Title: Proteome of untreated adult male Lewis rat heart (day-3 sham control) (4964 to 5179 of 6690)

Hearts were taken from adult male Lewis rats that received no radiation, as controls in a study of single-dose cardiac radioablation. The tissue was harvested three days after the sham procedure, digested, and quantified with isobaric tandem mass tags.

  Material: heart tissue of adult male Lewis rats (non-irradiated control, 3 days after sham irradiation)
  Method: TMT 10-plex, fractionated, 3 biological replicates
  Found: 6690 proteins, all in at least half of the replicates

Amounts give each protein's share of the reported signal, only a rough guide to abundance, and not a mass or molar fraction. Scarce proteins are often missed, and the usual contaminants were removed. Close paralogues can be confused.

Tyw1 (Radical S-adenosyl methionine and flavodoxin domains 1 (Predicted), isoform CRA_a): 12 ppm; Mon1a (MON1 homolog A, secretory-trafficking-associated): 12 ppm; Txndc15 (Thioredoxin domain-containing protein 15): 12 ppm; Enoph1 (Enolase-phosphatase E1): 12 ppm; Pcp4l1 (Purkinje cell protein 4-like 1): 12 ppm; Fbxo7 (F-box only protein 7): 12 ppm; Nob1 (RNA-binding protein NOB1): 12 ppm; Uxs1 (UDP-glucuronic acid decarboxylase 1): 12 ppm; Ints9 (Integrator complex subunit 9-like): 12 ppm; Adal (Adenosine deaminase-like): 12 ppm; Scamp4 (Secretory carrier-associated membrane protein 4): 12 ppm; Ccdc88c (Coiled-coil domain-containing 88C): 12 ppm; Snrpc (U1 small nuclear ribonucleoprotein C): 12 ppm; Tmcc3 (Transmembrane and coiled-coil domain family 3): 12 ppm; Nfyc (Nuclear transcription factor Y subunit gamma): 12 ppm; Sf3b4 (Splicing factor 3B subunit 4): 12 ppm; LOC100911104 (Ly6-C antigen): 12 ppm; Irs1 (Insulin receptor substrate 1): 12 ppm; Cyba (Cytochrome b-245 light chain): 12 ppm; Nrbp2 (Nuclear receptor-binding protein 2): 12 ppm; Rpap1 (RNA polymerase II-associated protein 1): 12 ppm; Tmem184b (Tmem184b protein): 12 ppm; Scaf4 (SR-related and CTD-associated factor 4): 12 ppm; Hpdl (4-hydroxyphenylpyruvate dioxygenase-like protein): 12 ppm; Stk11 (Serine/threonine-protein kinase STK11): 12 ppm; Kcnip2 (Kv channel-interacting protein 2-like): 12 ppm; Serhl2 (Serine hydrolase-like 2): 12 ppm.
Nav1 (Neuron navigator 1): 12 ppm; Aldob (Fructose-bisphosphate aldolase): 12 ppm; Gatm (Glycine amidinotransferase, mitochondrial): 12 ppm; Hook1 (Hook homolog 1 (Drosophila) (Predicted)): 12 ppm; Ddx47 (DEAD (Asp-Glu-Ala-Asp) box polypeptide 47, isoform CRA_a): 12 ppm; Tprg1l (Tumor protein p63-regulated gene 1-like protein): 12 ppm; Itm2c (Integral membrane protein 2C): 12 ppm; Ctps2 (CTP synthase 2): 12 ppm; Klhl40 (Kelch-like family member 40): 12 ppm; Tvp23b (Golgi apparatus membrane protein TVP23 homolog): 12 ppm; Tmub1 (Transmembrane and ubiquitin-like domain-containing protein 1): 12 ppm; Dab2ip (Disabled homolog 2-interacting protein): 12 ppm; Nras (GTPase NRas): 12 ppm; Ccnl1 (Cyclin L1): 12 ppm; Selenok (Selenoprotein K): 12 ppm; Slc12a6 (RCG27287, isoform CRA_a): 12 ppm; Ints2 (Integrator complex subunit 2): 12 ppm; Inpp5j (Phosphatidylinositol 4,5-bisphosphate 5-phosphatase A): 12 ppm; Ccdc50 (Coiled-coil domain-containing protein 50): 12 ppm; Uba7 (Ubiquitin-like modifier-activating enzyme 7): 12 ppm; Manbal (Mannosidase beta-like): 12 ppm; Fitm1 (Fat storage-inducing transmembrane protein 1): 12 ppm; LOC103689977 (Caspase-6): 12 ppm; Spg20 (Spg20 protein): 12 ppm; Irgq (Immunity-related GTPase Q): 12 ppm; Rwdd4 (RWD domain-containing protein 4): 12 ppm; Cyth3 (Cytohesin-3): 12 ppm.
Xpr1 (Xenotropic and polytropic retrovirus receptor 1): 12 ppm; Cnn1 (Calponin-1): 12 ppm; Rpf2 (Brix domain containing 1): 12 ppm; Xxylt1 (Xyloside xylosyltransferase 1): 12 ppm; Park2 (E3 ubiquitin-protein ligase parkin): 12 ppm; Spats2l (SPATS2-like protein): 12 ppm; Mgst1 (Microsomal glutathione S-transferase 1): 12 ppm; Tusc3 (Tumor suppressor candidate 3): 12 ppm; Dcaf1 (DDB1 and CUL4-associated factor 1): 12 ppm; LOC100911365 (Parkinson disease 7 domain containing 1 (Predicted), isoform CRA_a): 12 ppm; Gtf2f1 (General transcription factor IIF subunit 1): 12 ppm; Pacs2 (Phosphofurin acidic cluster sorting protein 2): 12 ppm; Lrch3 (Leucine-rich repeats and calponin homology domain-containing 3): 12 ppm; Dcun1d2 (DCN1-like protein): 12 ppm; Rbsn (Rabenosyn, RAB effector): 12 ppm; RGD1304884 (Similar to RIKEN cDNA 6430548M08): 12 ppm; Pomt2 (Protein-O-mannosyltransferase 2): 12 ppm; Gsta6 (Glutathione S-transferase A6): 12 ppm; Arid2 (AT-rich interaction domain 2): 11 ppm; Lsmem1 (Leucine-rich single-pass membrane protein 1): 11 ppm; Ppp3cb (Serine/threonine-protein phosphatase 2B catalytic subunit beta isoform): 11 ppm; Rhbdf2 (Inactive rhomboid protein): 11 ppm; Acp2 (Lysosomal acid phosphatase): 11 ppm; Dctn5 (Dynactin 5): 11 ppm; Ano1 (Anoctamin): 11 ppm; Snx13 (Sorting nexin 13): 11 ppm; Tbcel (Tubulin-specific chaperone cofactor E-like protein): 11 ppm.
Oard1 (O-acyl-ADP-ribose deacylase 1): 11 ppm; Cdadc1 (Cytidine and dCMP deaminase domain-containing 1): 11 ppm; Sh3d19 (SH3 domain-containing 19): 11 ppm; Pdzd2 (PDZ domain-containing protein 2): 11 ppm; Slco3a1 (Solute carrier organic anion transporter family member): 11 ppm; Rrp9 (RNA, U3 small nucleolar interacting protein 2 (Predicted), isoform CRA_a): 11 ppm; Spcs1 (Signal peptidase complex subunit 1): 11 ppm; Proz (Proz protein): 11 ppm; Bod1l1 (Biorientation of chromosomes in cell division 1-like 1): 11 ppm; Cpn1 (Carboxypeptidase N catalytic chain): 11 ppm; Vkorc1l1 (Vitamin K epoxide reductase complex subunit 1-like protein 1): 11 ppm; Myrip (Rab effector MyRIP): 11 ppm; Ldah (Lipid droplet-associated hydrolase): 11 ppm; Parp4 (Poly [ADP-ribose] polymerase): 11 ppm; Smg7 (SMG7 nonsense mediated mRNA decay factor): 11 ppm; RGD1310429 (Similar to Protein Njmu-R1): 11 ppm; Kcnj8 (ATP-sensitive inward rectifier potassium channel 8): 11 ppm; Paox (Polyamine oxidase): 11 ppm; Slc2a13 (Proton myo-inositol cotransporter): 11 ppm; Ang (Angiogenin): 11 ppm; Ncam2 (Fasciclin II transmembrane protein isoform): 11 ppm; Afap1 (Actin filament-associated protein 1): 11 ppm; Usp6nl (USP6 N-terminal like (Predicted), isoform CRA_a): 11 ppm; Rnps1 (RNA-binding protein with serine-rich domain 1): 11 ppm; Cyp51a1 (Lanosterol 14-alpha demethylase): 11 ppm; Siae (Sialate O-acetylesterase): 11 ppm; Arhgap23 (Rho GTPase-activating protein 23): 11 ppm.
Tp53i11 (Tumor protein p53-inducible protein 11): 11 ppm; Gstt3 (Glutathione S-transferase, theta 3): 11 ppm; Bag1 (BAG family molecular chaperone regulator 1): 11 ppm; Atp6v1g1 (V-type proton ATPase subunit G): 11 ppm; Hdhd3 (Haloacid dehalogenase-like hydrolase domain-containing 3): 11 ppm; Sfr1 (Swi5-dependent recombination DNA repair protein 1 homolog): 11 ppm; Wdr6 (tRNA (34-2'-O)-methyltransferase regulator WDR6): 11 ppm; Kptn (Kaptin (Actin binding protein) (Predicted), isoform CRA_a): 11 ppm; Polr2c (Polymerase (RNA) II (DNA directed) polypeptide C, 33kDa): 11 ppm; Erg28 (Ergosterol biosynthesis 28 homolog): 11 ppm; Aga (N(4)-(Beta-N-acetylglucosaminyl)-L-asparaginase): 11 ppm; Cwf19l1 (CWF19-like 1, cell cycle control (S. pombe)): 11 ppm; Bcl7a (BCL tumor suppressor 7A): 11 ppm; Aktip (AKT-interacting protein): 11 ppm; Gnai1 (Guanine nucleotide-binding protein G(i) subunit alpha-1): 11 ppm; Rrp12 (Ribosomal RNA-processing 12 homolog): 11 ppm; Taf7 (TATA-box binding protein associated factor 7): 11 ppm; Syp (Synaptophysin): 11 ppm; Prkdc (Protein kinase, DNA-activated, catalytic polypeptide): 11 ppm; Srrm1 (Serine and arginine repetitive matrix 1): 11 ppm; Fam114a1 (Family with sequence similarity 114, member A1): 11 ppm; Nostrin (Nostrin): 11 ppm; Hdac5 (Histone deacetylase): 11 ppm; Nfyb (Nuclear transcription factor Y subunit beta): 11 ppm; Dohh (Deoxyhypusine hydroxylase): 11 ppm; LOC100910540 (Methylphosphate-capping enzyme): 11 ppm; Krr1 (KRR1 small subunit processome component): 11 ppm.
Rnf141 (RING finger protein 141): 11 ppm; Plscr4 (Phospholipid scramblase): 11 ppm; Ppwd1 (Peptidylprolyl isomerase domain and WD repeat containing 1 (Predicted)): 11 ppm; Pank1 (Pantothenate kinase 1): 11 ppm; Alox5 (Polyunsaturated fatty acid 5-lipoxygenase): 11 ppm; Slc6a6 (Sodium- and chloride-dependent taurine transporter): 11 ppm; Nif3l1 (NIF3-like protein 1): 11 ppm; Rbpms (RNA-binding protein with multiple splicing): 11 ppm; Txndc9 (Txndc9 protein): 11 ppm; Rmdn2 (Regulator of microtubule dynamics protein 2): 11 ppm; Plxdc2 (Plexin domain containing 2 (Predicted)): 11 ppm; Card6 (Caspase recruitment domain family, member 6): 11 ppm; Naa20 (N(alpha)-acetyltransferase 20, NatB catalytic subunit): 11 ppm; Zbtb8os (Zinc finger and BTB domain-containing 8 opposite strand): 11 ppm; MHCEO (Myosin heavy chain): 11 ppm; Bax (Apoptosis regulator BAX): 11 ppm; Traf2 (Tnf receptor-associated factor 2): 11 ppm; Il16 (Pro-interleukin-16): 11 ppm; Grwd1 (Glutamate-rich WD repeat-containing protein 1): 11 ppm; Pld1 (Phospholipase): 11 ppm; Agpat1 (1-acyl-sn-glycerol-3-phosphate acyltransferase): 11 ppm; Lemd3 (LEM domain-containing 3): 11 ppm; Ppp1cc (Serine/threonine-protein phosphatase PP1-gamma catalytic subunit): 11 ppm; Adcy9 (Adenylate cyclase 9): 11 ppm; Micu2 (Calcium uptake protein 2, mitochondrial): 11 ppm; Ipo11 (Importin-11): 11 ppm; RGD1359108 (Similar to RIKEN cDNA 3110043O21): 11 ppm.
Polr2g (DNA-directed RNA polymerase II subunit RPB7): 11 ppm; Itfg2 (Integrin alpha FG-GAP repeat-containing 2): 11 ppm; Eif4e2 (Eukaryotic translation initiation factor 4E family member 2): 11 ppm; Mpz (Myelin protein P0): 11 ppm; Snrpe (Small nuclear ribonucleoprotein polypeptide E): 11 ppm; Nek6 (Serine/threonine-protein kinase Nek6): 11 ppm; Cfhr2 (Complement factor H-related 2): 11 ppm; Phrf1 (PHD and RING finger domain-containing protein 1): 11 ppm; Dclk1 (Serine/threonine-protein kinase DCLK1): 11 ppm; Khnyn (KH and NYN domain-containing): 11 ppm; Fcgr1a (Fc fragment of IgG receptor Ia): 11 ppm; Atp1b2 (Sodium/potassium-transporting ATPase subunit beta-2): 11 ppm; Gosr1 (Golgi SNAP receptor complex member 1): 11 ppm; Rem1 (GTP-binding protein): 11 ppm; Q9WV64 (Kinesin-like protein KIF1B): 11 ppm; ifitm3 (Interferon-induced transmembrane protein 3): 11 ppm; Fut11 (GDP-fucose protein O-fucosyltransferase 4): 11 ppm; Neurl2 (Neuralized E3 ubiquitin protein ligase 2): 11 ppm; Med24 (Mediator of RNA polymerase II transcription subunit 24): 11 ppm; LOC291863 (Carboxylic ester hydrolase): 11 ppm; Sult1a1 (Sulfotransferase 1A1): 11 ppm; Yipf4 (Protein YIPF4): 11 ppm; Plbd2 (Putative phospholipase B-like 2): 11 ppm; Atg7 (Ubiquitin-like modifier-activating enzyme ATG7): 11 ppm; Neu3 (Sialidase-3): 11 ppm; Eif4enif1 (Eukaryotic translation initiation factor 4E nuclear import factor 1): 11 ppm; Kctd10 (BTB/POZ domain-containing adapter for CUL3-mediated RhoA degradation protein 3): 11 ppm.
Rimbp2 (RIMS-binding protein 2): 11 ppm; Mgat2 (Alpha-1,6-mannosyl-glycoprotein 2-beta-N-acetylglucosaminyltransferase): 11 ppm; Ccdc134 (Coiled-coil domain-containing protein 134): 11 ppm; Hdac7 (Histone deacetylase): 11 ppm; Dennd5b (DENN domain containing 5B): 11 ppm; Rnf2 (E3 ubiquitin-protein ligase RING2): 11 ppm; Tax1bp3 (Tax1 (Human T-cell leukemia virus type I) binding protein 3, isoform CRA_a): 10 ppm; Cyp2d4 (Cytochrome P450 2D4): 10 ppm; Thoc3 (THO complex 3): 10 ppm; Ccdc8 (Coiled-coil domain-containing protein 8): 10 ppm; Prg2 (Bone marrow proteoglycan): 10 ppm; Anapc7 (Anaphase promoting complex subunit 7 (Predicted)): 10 ppm; Terf2 (Telomeric repeat-binding factor): 10 ppm; Ikzf5 (IKAROS family zinc finger 5): 10 ppm; Fto (Alpha-ketoglutarate-dependent dioxygenase FTO): 10 ppm; Wdr24 (GATOR2 complex protein WDR24): 10 ppm; Phc2 (Phc2 protein): 10 ppm; Irf3 (Interferon regulatory factor 3): 10 ppm; Rmc1 (WD repeat domain 98): 10 ppm; Atp6ap2 (Renin receptor): 10 ppm; Ptgs1 (Prostaglandin G/H synthase 1): 10 ppm; Dusp22 (Dual specificity phosphatase 22 (Predicted), isoform CRA_a): 10 ppm; Rnasel (2',5'-oligoisoadenylate synthetase-dependent ribonuclease L): 10 ppm; Ints7 (Integrator complex subunit 7): 10 ppm; Mrps21l (Mitochondrial ribosomal protein S21-like): 10 ppm; Sh3pxd2a (SH3 and PX domains 2A): 10 ppm; Matn2 (Matrilin 2): 10 ppm.